## Homo sapiens ASF1A (Histone chaperone ASF1A) (entries 1 to 241 of 483)

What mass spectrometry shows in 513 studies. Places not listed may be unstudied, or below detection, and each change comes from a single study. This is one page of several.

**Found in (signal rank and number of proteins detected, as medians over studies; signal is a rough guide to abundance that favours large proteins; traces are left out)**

- 2-cell embryo: #240 of 6100 (1 study)
- germinal vesicle oocytes: #270 of 6000 (1 study)
- blastocyst: #730 of 5800 (1 study)
- KARPAS-45 cells: #620 of 3400 (1 study)
- SU-DIPGXIII cells: #590 of 2600 (1 study)
- OPM-2 cells: #1300 of 8100 (1 study)
- telencephalic organoids: #1100 of 5900 (1 study)
- H460 cells: #1200 of 6500 (1 study)
- EBC-1 cells: #1200 of 7100 (1 study)
- OV81.2 cells: #1200 of 7200 (1 study)
- cardiac fibroblasts: #980 of 3900 (1 study)
- Jurkat cells: #1300 of 6200 (15 studies, middle half 1100 to 1600)
- HD-MB03 cells: #1100 of 4300 (2 studies, 750 to 1400)
- HEL cells: #1300 of 5500 (1 study)
- CCRF-CEM cells: #1100 of 3600 (1 study)
- MEG-01 cells: #1500 of 7400 (1 study)
- ALL-SIL cells: #1000 of 3300 (1 study)
- HSB-2 cells: #1100 of 3300 (1 study)
- LP-1 cells: #1700 of 8100 (1 study)
- ChiPS4 cells: #1200 of 3900 (1 study)
- colon organoids: #1700 of 7500 (1 study)
- MOLT-16 cells: #1200 of 3400 (1 study)
- mobilized peripheral blood CD34+ cells: #1900 of 8300 (1 study)
- Ramos cells: #1700 of 6600 (3 studies, 1600 to 2000)
- HPB-ALL cells: #1200 of 3200 (1 study)
- PEER cells: #1300 of 3400 (1 study)
- T cells: #1300 of 3700 (4 studies, 500 to 2900)
- jejunal enteroids: #1800 of 6700 (1 study)
- HAP1 cells: #1800 of 6300 (5 studies, 1100 to 4000)
- CD4+ CAR-T cells: #1600 of 5100 (1 study)
- Huh7 cells (Homo sapiens with Poliovirus): #950 of 1800 (1 study)
- UT-7 cells: #1700 of 5900 (1 study)
- P12-ICHIKAWA cells: #1300 of 3300 (1 study)
- stem cell-derived islets: #1600 of 4700 (1 study)
- osteosarcoma cells: #1900 of 7100 (1 study)
- AMO-1 cells: #1700 of 5300 (1 study)
- leukemic stem/progenitor cells: #2200 of 7800 (1 study)
- Merkel cell carcinoma xenograft tumor (Homo sapiens with Mus musculus): #2600 of 11000 (1 study)
- colon cancer cells: #2000 of 6100 (1 study)
- HMy2.C1R cells: #2300 of 7700 (1 study)
- T-ALL cells: #2300 of 7500 (1 study)
- Huh7 cells (Homo sapiens with Dengue virus): #1100 of 1800 (1 study)
- THP-1 cells: #1900 of 5100 (15 studies, middle half 1400 to 2400)
- HK-2 cells: #1800 of 4600 (2 studies, 1600 to 2000)
- SUP-T1 cells: #1400 of 2700 (2 studies, 1300 to 1400)
- thymus: #1500 of 3100 (1 study)
- iPSC-derived dopaminergic neurons: #2500 of 8800 (1 study)
- glioblastoma primary cells: #1500 of 3200 (1 study)
- SK-MEL-147 cells: #2500 of 8000 (1 study)
- giant cell tumor of bone cells: #2300 of 7000 (1 study)
- CD34+ bone marrow cells: #1800 of 4100 (1 study)
- LOUCY cells: #1700 of 3600 (1 study)
- neuroblastoma cells: #1400 of 2700 (2 studies, 870 to 2000)
- iPSC-derived cardiomyocytes: #2200 of 6100 (4 studies, 1300 to 4300)
- MOLM-13 cells: #2200 of 5800 (3 studies, 1300 to 2700)
- HEK293 cells: #2400 of 7100 (26 studies, middle half 1700 to 3300)
- DKFZ-BT40 cells: #2200 of 5600 (1 study)
- KM12SM cells: #2400 of 6700 (1 study)
- A375R cells: #2200 of 5600 (1 study)
- Huh1 cells: #2200 of 5900 (2 studies, 1900 to 2600)
- lymphoma cell lines: #2800 of 9100 (1 study)
- coronary artery endothelial cells: #2000 of 4800 (1 study)
- HMEC-1 cells: #1700 of 3300 (1 study)
- RPE1 cells: #2100 of 5100 (2 studies, 2000 to 2200)
- A673 cells: #2300 of 5900 (2 studies, 2000 to 2600)
- embryonic stem cells: #2700 of 8100 (4 studies, 1900 to 5200)
- PANC-1 cells: #2700 of 7800 (3 studies, 1700 to 3400)
- synovial fibroblasts: #1400 of 2200 (1 study)
- C1R cells: #1500 of 2200 (1 study)
- K562 cells: #2400 of 6200 (20 studies, middle half 1900 to 2700)
- LUHMES cells: #2100 of 4700 (2 studies, 1900 to 2400)
- AML cells: #2300 of 5400 (2 studies, 1700 to 2800)
- T-REx-293 cells: #2900 of 8900 (1 study)
- IMR-32 cells: #1700 of 3200 (1 study)
- SK-N-BE(2)-C cells: #2100 of 4700 (1 study)
- K029A cells: #2500 of 6300 (1 study)
- neuroepithelial stem cells: #1800 of 3200 (1 study)
- jejunal mucosa: #2500 of 6400 (1 study)
- LPS141 cells: #2600 of 6600 (1 study)
- A431 cells: #2500 of 6200 (2 studies, 1700 to 3200)
- DLD-1 cells: #2600 of 6600 (5 studies, 1700 to 3700)
- gastric cancer cell lines: #2800 of 7500 (1 study)
- GSC456 glioblastoma stem cells: #2700 of 7000 (1 study)
- SET-2 cells: #2500 of 5900 (1 study)
- AML blasts: #2400 of 5800 (2 studies, 2100 to 2800)
- WM239A cells: #2700 of 7200 (1 study)
- medulloblastoma: #2800 of 7700 (2 studies, 2200 to 3500)
- U251 cells: #2600 of 6600 (2 studies, 2100 to 3100)
- OV231 cells: #2700 of 7200 (1 study)
- induced pluripotent stem cells: #2900 of 7800 (11 studies, middle half 2000 to 3800)
- NCI-H2030 cells: #2400 of 5600 (2 studies, 2200 to 2600)
- CD4+ T cells: #2900 of 7700 (2 studies, 2100 to 3700)
- hTERT RPE-1 cells: #2900 of 7800 (2 studies, 2200 to 3700)
- KG-1a cells: #2600 of 6000 (1 study)
- ME-1 cells: #2500 of 5800 (1 study)
- Huh7 cells: #2800 of 7200 (9 studies, middle half 1600 to 3000)
- cultured cancer cells: #3100 of 8300 (1 study)
- IMR-90 cells: #2900 of 7500 (1 study)
- H1944 cells: #1800 of 2700 (1 study)
- SK-OV-3 cells: #2300 of 4400 (2 studies, 2000 to 2600)
- MUTZ-3 cells: #2300 of 4200 (1 study)
- SW48 cells: #2000 of 3400 (1 study)
- colorectal tumor: #3500 of 10000 (1 study)
- MOLT-4 cells: #2800 of 6100 (1 study)
- H1299 cells: #3100 of 7500 (2 studies, 1800 to 4300)
- SH-SY5Y cells: #3100 of 7500 (11 studies, middle half 2800 to 4600)
- Caki-2 cells: #2000 of 3300 (1 study)
- iPSC-derived myoblasts: #2700 of 5700 (1 study)
- neural stem cells: #3300 of 8400 (2 studies)
- neural progenitor cells: #2900 of 6500 (2 studies, 1800 to 4000)
- SK-N-BE(2) cells (Homo sapiens with Human alphaherpesvirus 3): #2700 of 5600 (1 study)
- vertebra bone marrow: #2700 of 5400 (1 study)
- SW620 cells: #3000 of 6800 (3 studies, 2300 to 3400)
- ERα-CALUX cells: #2500 of 4700 (1 study)
- induced neurons: #3200 of 7800 (2 studies, 2300 to 4100)
- pluripotent stem cell-derived neurons: #2300 of 4100 (1 study)
- WaGa cells (Homo sapiens with Merkel cell polyomavirus): #2300 of 4200 (1 study)
- iPSC-derived cardiac cells: #3000 of 6800 (1 study)
- colon goblet cells: #3000 of 6800 (1 study)
- transplanted colon organoids: #2500 of 4700 (1 study)
- SK-MEL-2 cells: #3000 of 6600 (1 study)
- peripheral blood mononuclear cells: #2900 of 6100 (4 studies, 2500 to 2900)
- pancreatic tumor: #3200 of 7600 (1 study)
- OCI-AML2 cells: #2900 of 6100 (1 study)
- HEL92.1.7 cells: #2800 of 5800 (1 study)
- bone marrow mesenchymal stem cells: #3100 of 7100 (1 study)
- dermal microvascular endothelial cells: #3000 of 6700 (2 studies, 2900 to 3200)
- HepG2 cells: #3100 of 7000 (14 studies, middle half 2400 to 3500)
- Mast97 cells: #3400 of 8700 (1 study)
- microglia: #3100 of 7200 (1 study)
- JeKo-1 cells: #2800 of 5500 (1 study)
- HepAD38 cells: #2500 of 4400 (1 study)
- HUVEC: #3200 of 7500 (4 studies, 1900 to 4300)
- A375 cells: #2900 of 6000 (10 studies, middle half 2700 to 3100)
- MDA-MB-231 cells: #3000 of 6300 (10 studies, middle half 2200 to 3700)
- frontal lobe: #2000 of 2900 (1 study)
- MIA PaCa-2 cells: #2800 of 5700 (4 studies, 2200 to 5600)
- MM.1S cells: #2900 of 5900 (7 studies, 1200 to 3700)
- Mono-Mac-6 cells: #2900 of 6000 (1 study)
- LS180 cells: #4000 of 11000 (1 study)
- hematopoietic stem cells: #2200 of 3500 (1 study)
- DAOY cells: #2900 of 5900 (2 studies, 2500 to 3300)
- HaCaT cells: #3600 of 9000 (2 studies, 2800 to 4400)
- MDA-MB-415 cells: #2400 of 4000 (1 study)
- THP-1 cells (Homo sapiens with Semliki Forest virus): #2700 of 4900 (1 study)
- TIG-3 cells: #3100 of 6700 (1 study)
- NCI-H1975 cells: #3400 of 7900 (1 study)
- MM6 cells: #3000 of 5900 (1 study)
- RS4;11 cells: #2900 of 5800 (1 study)
- NCI-H838 cells: #2200 of 3100 (1 study)
- HT-1080 cells: #3100 of 6600 (4 studies, 2000 to 4500)
- SW1990 cells: #3200 of 7000 (1 study)
- differentiated neurons: #2200 of 3200 (1 study)
- PL-21 cells: #2900 of 5700 (1 study)
- medulloblastoma tumor: #3500 of 8300 (1 study)
- THP-1 macrophages: #2700 of 4900 (5 studies, 1500 to 3200)
- SaOS-2 cells: #2800 of 5400 (2 studies, 2100 to 3600)
- U937 cells: #3000 of 5800 (5 studies, 2500 to 3700)
- double-positive cells: #2900 of 5800 (1 study)
- Kasumi-1 cells: #3000 of 5900 (1 study)
- NALM-6 cells: #3500 of 8100 (1 study)
- NB4 cells: #3000 of 6000 (1 study)
- HL-60 cells: #3000 of 5700 (3 studies, 2500 to 3600)
- pheochromocytoma cells: #2400 of 3600 (1 study)
- U2OS cells: #3000 of 5900 (12 studies, middle half 1800 to 3500)
- acute myeloid leukemia cells: #2600 of 4300 (1 study)
- SK-N-BE(2) cells: #2900 of 5600 (1 study)
- EA.hy926 cells: #3500 of 7900 (2 studies)
- NCI-H929 cells: #3700 of 8500 (1 study)
- KM12C cells: #3300 of 6800 (1 study)
- HPNE cells: #2800 of 4900 (1 study)
- EOL-1 cells: #3100 of 5900 (1 study)
- DKFZ-BT66 cells: #3000 of 5700 (1 study)
- glioblastoma cells: #3300 of 6900 (2 studies, 2300 to 4400)
- BLM cells: #3500 of 7700 (1 study)
- prostate cancer cells: #3900 of 9600 (1 study)
- JJN-3 cells: #3700 of 8400 (1 study)
- MV4-11 cells: #3300 of 6700 (3 studies, 1500 to 3900)
- brain microvascular endothelial cells: #2700 of 4500 (4 studies, 2100 to 4500)
- CD34+ hematopoietic stem/progenitor cells: #3400 of 7000 (1 study)
- hESC-derived organoids: #3400 of 7200 (1 study)
- KG-1 cells: #3100 of 6000 (1 study)
- cervical squamous cell carcinoma cells: #3200 of 6300 (1 study)
- BT-474 cells: #3700 of 8000 (2 studies, 3100 to 4200)
- osteoblasts: #3500 of 7100 (1 study)
- HCC1937 cells: #2600 of 4100 (1 study)
- OVCAR-3 cells: #3800 of 8700 (2 studies, 2900 to 4800)
- N/TERT-1 keratinocytes: #3400 of 6900 (1 study)
- RCC4 cells: #3300 of 6300 (1 study)
- BE(2)-C cells: #3100 of 5400 (2 studies, 2200 to 3900)
- KM12L4a cells: #3100 of 5600 (1 study)
- stem cell-derived cerebral organoids: #3100 of 5600 (1 study)
- LS174T cells: #2900 of 4700 (2 studies, 2300 to 3400)
- MCF7 cells: #3300 of 6400 (15 studies, middle half 2700 to 4000)
- 22Rv1 cells: #3200 of 6000 (3 studies, 2600 to 3900)
- ovarian tumor: #4000 of 8900 (1 study)
- Huh7 cells (Homo sapiens with SARS coronavirus): #3400 of 6500 (1 study)
- pelvis bone marrow: #3100 of 5500 (1 study)
- LGG275 astrocytoma cells: #3100 of 5300 (1 study)
- HCT116 cells: #3300 of 6300 (21 studies, middle half 2500 to 3800)
- RKO cells: #3600 of 7300 (3 studies, 3300 to 3700)
- umbilical vein endothelial cells: #3200 of 5900 (3 studies, 2400 to 3400)
- LNCaP AI cells: #3500 of 6700 (1 study)
- cerebral organoids: #3600 of 7200 (2 studies, 3000 to 4200)
- PC-3 cells: #3700 of 7500 (4 studies, 1100 to 5600)
- skin tumor: #3400 of 6500 (1 study)
- PeTa cells: #2600 of 3700 (1 study)
- neurons: #3200 of 5800 (1 study)
- peripheral blood AML blasts: #3200 of 5500 (1 study)
- dermal fibroblasts: #3500 of 6400 (3 studies, 3400 to 5200)
- foreskin fibroblasts: #3000 of 4800 (1 study)
- H441 cells: #3800 of 7700 (2 studies, 2900 to 4700)
- 451Lu cells: #2700 of 4000 (1 study)
- iPSC-derived endothelial cells: #3600 of 6700 (1 study)
- patient-derived glioblastoma cells: #2800 of 4100 (1 study)
- lentoid bodies: #4100 of 8700 (1 study)
- OCI-AML5 cells: #3400 of 5900 (1 study)
- SW480 cells: #3800 of 7400 (6 studies, 3500 to 6200)
- HEK293T cells: #3500 of 6400 (23 studies, middle half 2700 to 4100)
- OVCAR-8 cells: #3500 of 6300 (2 studies, 2600 to 4400)
- AC16 cells: #3500 of 6500 (2 studies, 3200 to 3900)
- HPAC cells: #3400 of 6100 (1 study)
- SIG-M5 cells: #3400 of 5800 (1 study)
- SKM-1 cells: #3400 of 6000 (1 study)
- brain organoids (Homo sapiens with Oropouche virus): #3200 of 5200 (1 study)
- A2780 cells: #3800 of 7600 (2 studies, 3800 to 3900)
- A549 cells: #3800 of 7200 (13 studies, middle half 2800 to 4500)
- LNCaP cells: #3600 of 6600 (3 studies, 2200 to 5400)
- iPSC-derived cardiomyocyte differentiation culture: #2900 of 4400 (1 study)
- iPSC-derived neural cells: #4100 of 8300 (1 study)
- pancreatic stellate cells: #2900 of 4200 (1 study)
- cultured breast cell line: #3700 of 6900 (1 study)
- MD55A3 cells: #3900 of 7700 (1 study)
- tumor pericytes: #3400 of 5600 (1 study)
- PLB-985 cells: #3500 of 5900 (1 study)
- aortic endothelial cells: #4200 of 8600 (1 study)
- liver sinusoidal endothelial cells: #3800 of 6800 (1 study)
- cancer cell lines: #3900 of 7300 (1 study)
- colorectal cancer organoids: #3700 of 6400 (1 study)
- A549 cells (Homo sapiens with Influenza A virus): #3900 of 7300 (2 studies, 3500 to 4300)
- A549-ACE2 cells (Homo sapiens with Severe acute respiratory syndrome-related coronavirus): #3500 of 5700 (1 study)